Sus scrofa HCLS1 – Hematopoietic cell-specific Lyn substrate 1

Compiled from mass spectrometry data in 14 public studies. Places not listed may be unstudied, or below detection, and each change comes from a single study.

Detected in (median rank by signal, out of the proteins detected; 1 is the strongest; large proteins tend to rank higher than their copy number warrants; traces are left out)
peripheral blood mononuclear cells; rank 200 of 2800 (1 study)
airway leukocytes; rank 260 of 2400 (1 study)
lung; rank 500 of 4600 (1 study)
duodenum; rank 570 of 3500 (1 study)
jejunum; rank 620 of 3500 (1 study)
lung lower lobe; rank 620 of 3200 (1 study)
ileum; rank 680 of 3300 (1 study)
lung upper lobe; rank 650 of 2900 (1 study)
distal colon; rank 780 of 3200 (1 study)
skeletal muscle; rank 530 of 780 (1 study)
cecum; rank 1200 of 3500 (1 study)
blood plasma; rank 630 of 1000 (1 study)
lung; rank 1400 of 4200 (2 studies, 1200 to 1600)
liver; rank 1600 of 5600 (1 study)
right atrium; rank 1600 of 5200 (1 study)
left ventricle; rank 1700 of 5000 (1 study)
stomach pylorus; rank 1300 of 3000 (1 study)
proximal colon; rank 1500 of 3500 (1 study)
left atrium; rank 1800 of 5200 (1 study)
right ventricle; rank 1900 of 5000 (1 study)
cerebral cortex; rank 2100 of 4600 (1 study)
caudate nucleus; rank 2500 of 5100 (1 study)
endometrium; rank 2600 of 5100 (1 study)
granulosa cells; rank 2900 of 4300 (1 study)

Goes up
6 months vs 0 months old, large-body Lijiang pigs [longissimus dorsi muscle of large-body Lijiang pigs]: 2.3x (n=3)
6 months vs 0 months old, small-body Lijiang pigs [longissimus dorsi muscle of small-body Lijiang pigs]: 1.7x (n=3)